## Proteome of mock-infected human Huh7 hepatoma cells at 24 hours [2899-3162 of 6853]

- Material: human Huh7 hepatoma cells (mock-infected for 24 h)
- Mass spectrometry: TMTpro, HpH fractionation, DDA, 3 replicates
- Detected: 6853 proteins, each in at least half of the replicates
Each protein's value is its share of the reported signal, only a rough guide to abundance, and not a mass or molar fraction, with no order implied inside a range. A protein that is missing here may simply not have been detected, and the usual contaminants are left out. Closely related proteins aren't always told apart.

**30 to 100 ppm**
- ABLIM1
- AK1
- AKR1B10
- ANAPC5
- ANKLE2
- ANKMY2
- ANKRD52
- ANKZF1
- ANO10
- ANTXR2
- ANXA13
- ARG2
- ARMC8
- ASCC1
- ATG16L1
- ATG3
- ATP5ME
- ATP6V0A2
- ATP6V1D
- B3GALT6
- BAG4
- BAX
- BCAP29
- BCS1L
- BDH2
- BIRC6
- BNIP3
- BRAT1
- C19orf53
- C3orf38
- CARM1
- CARS2
- CCDC93
- CD9
- CDC23
- CDCA8
- CERT1
- CHEK2
- CHMP1B
- CHMP7
- CHP1
- CLNS1A
- CNOT9
- COG6
- COQ6
- CPPED1
- CRELD2
- CTNNAL1
- CTSL
- CYP27A1
- DCP1A
- DDC
- DDX28
- DFFA
- DHX33
- DHX35
- DNAJB6
- DYNLL1
- EAF1
- EED
- EFL1
- EGLN1
- EHBP1
- EPS15
- ERBB3
- ERBIN
- ERG28
- ETNK1
- EXOSC4
- EXTL2
- FAM136A
- FIBP
- FRAS1
- FXR2
- GALE
- GALNT4
- GDI1
- GHITM
- GJA1
- GLE1
- GMPR2
- GPR107
- GSTA2
- GSTM2
- GTF2H3
- H2AX
- HEATR3
- HMBS
- HOOK1
- HOOK3
- HPRT1
- HSCB
- IGBP1
- INTS13
- INTS7
- ISCA1
- JAK1
- KDM6A
- KIAA1143
- KLC4
- KYAT3
- LAMTOR1
- LAMTOR3
- LAS1L
- LEMD2
- LGALS8
- LLGL1
- LLPH
- LMF2
- LPGAT1
- LPIN2
- LRWD1
- LSM8
- LUC7L3
- LYRM4
- MACO1
- MAP1S
- MAPK14
- MARK2
- MCAT
- MCM3AP
- MCU
- MCUR1
- MDK
- MED14
- MED6
- MEP1A
- MEPCE
- MGMT
- MGST2
- MLH1
- MOB1B
- MPP2
- MRPL20
- MRPL22
- MRPL48
- MRPL58
- MRPS10
- MRPS6
- MSI1
- MSI2
- MTAP
- MTF2
- MTM1
- MYORG
- NBEAL1
- NDRG3
- NDUFS4
- NDUFS7
- NEK7
- NELFCD
- NMD3
- NOL8
- NSUN4
- NUDCD3
- NUDT12
- OCRL
- OGA
- ORC5
- PAFAH1B2
- PALLD
- PALS1
- PDCD10
- PDCL3
- PDE12
- PEX13
- PEX14
- PEX3
- PI4KA
- PIH1D1
- PLCB1
- POLE
- POLR1F
- POLR2C
- POLR2G
- POLR3D
- PPM1A
- PPME1
- PREB
- PRIM2
- PRKCA
- PRRC2B
- PTRH2
- PVR
- QPCTL
- RAB23
- RAB6A
- RAB8A
- RABEP1
- RALGAPB
- RBFOX2
- RBIS
- RBM15B
- RIC8A
- RNASEH2B
- RNF2
- RNPS1
- RUFY1
- S100P
- SAP30BP
- SBNO1
- SCAF1
- SDC4
- SENP3
- SEPTIN6
- SERPING1
- SETX
- SFXN3
- SH3BGRL3
- SH3PXD2B
- SIPA1L3
- SLBP
- SLC12A4
- SLC12A9
- SLC25A18
- SLC27A4
- SLC29A1
- SLC2A1
- SLC7A5
- SLX9
- SMN1
- SNRPF
- SNX8
- SRCAP
- STK26
- STRIP1
- SUN2
- SUZ12
- TACO1
- TBC1D4
- TBC1D8B
- TCEA3
- TEX2
- TIMMDC1
- TJP3
- TMX4
- TOR1B
- TOR4A
- TRIP4
- TRMT1
- TRMT1L
- TSNAX
- TTC13
- TTYH3
- TVP23C
- TWF2
- TYMS
- UACA
- UAP1
- UBE2Q1
- UBE2S
- UFC1
- UPF2
- UQCC2
- USP19
- USP48
- VPS52
- WDR70
- WRN
- WTAP
- YIPF4
- ZGPAT
- ZNF207
- ZNF598